rpl2-A (Large ribosomal subunit protein uL2cz/uL2cy) in Zea mays [P17788]

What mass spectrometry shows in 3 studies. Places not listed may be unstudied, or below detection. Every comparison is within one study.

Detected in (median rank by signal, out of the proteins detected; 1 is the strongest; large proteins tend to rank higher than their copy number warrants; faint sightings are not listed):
- leaf — rank 290 of 1400 (2 studies, 240 to 330)

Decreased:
- leaves of popcorn inbred line P2 (high nitrogen use efficiency) at V6 stage; low nitrogen (10% N) vs high nitrogen (100% N): 2.3-fold (n=3)
- leaves of popcorn inbred line L80 (low nitrogen use efficiency) at V6 stage; low nitrogen (10% N) vs high nitrogen (100% N): 1.8-fold (n=3)
- leaves of popcorn maize seedlings of the osmotic-tolerant inbred line 1824-2; PEG osmotic stress vs control in tolerant line: 3.4-fold (n=3)
- leaves of popcorn maize seedlings of the osmotic-sensitive inbred line 1877-3; PEG osmotic stress vs control in sensitive line: 7.5-fold (n=3)

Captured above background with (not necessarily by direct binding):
- streptavidin pull-downs from shoot apices of maize plants treated with biotin vs streptavidin pull-downs from shoot apices of maize non-transgenic plants treated with biotin; FEA3-TurboID pull-down vs non-transgenic pull-down: quantified only in FEA3-Turbo (n=3)